**Trypanosoma cruzi Tc00.1047053508865.10 (Glutathione synthetase)**

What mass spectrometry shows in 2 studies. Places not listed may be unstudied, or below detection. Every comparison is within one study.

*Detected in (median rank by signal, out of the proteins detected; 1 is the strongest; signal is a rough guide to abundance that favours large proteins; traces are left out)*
  epimastigotes [rank 930 of 7500 (1 study)]
  amastigotes [rank 1400 of 4700 (1 study)]
  trypomastigotes [rank 1300 of 3400 (1 study)]
  cultured cells [rank 1200 of 1900 (1 study)]